== Pseudomonas aeruginosa pheS (Phenylalanine--tRNA ligase alpha subunit) ==

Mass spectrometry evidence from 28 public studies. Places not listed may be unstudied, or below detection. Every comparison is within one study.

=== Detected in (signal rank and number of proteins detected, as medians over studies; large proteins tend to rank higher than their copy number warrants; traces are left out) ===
  cultured cells: rank 420 of 2500 (22 studies, middle half 320 to 620)
  intracellular in epithelial cells (Pseudomonas aeruginosa with Homo sapiens): rank 620 of 4200 (1 study)
  cultured cells (Pseudomonas aeruginosa with Pseudomonas phage phiKZ): rank 620 of 3000 (2 studies, 310 to 920)
  cultured cells (Pseudomonas aeruginosa with Achromobacter xylosoxidans): rank 370 of 840 (1 study)
  cultured cells (Pseudomonas aeruginosa with Pseudomonas phage WCHPA-P1): rank 970 of 3400 (1 study)

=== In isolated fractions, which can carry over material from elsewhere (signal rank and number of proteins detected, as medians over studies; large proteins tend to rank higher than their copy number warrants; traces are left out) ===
  cultured cells, soluble fraction: rank 360 of 2200 (1 study)
  cultured cells, membranes: rank 600 of 3600 (1 study)
  cultured cells, extracellular vesicles: rank 500 of 1800 (1 study)

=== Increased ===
  nutrient-replete growth vs 48 h nitrogen starvation [Pseudomonas aeruginosa UCBPP-PA14 cells in MOPS minimal medium]: 1.8x (n=4)

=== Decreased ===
  carbenicillin (4 h) vs untreated 4 h control [Pseudomonas aeruginosa clinical isolate LESB58 grown in cation-adjusted Mueller-Hinton broth]: 1.6x (n=4)
  10 h vs 1 h of growth [Pseudomonas aeruginosa PA14 liquid cultures]: 1.5x (n=4)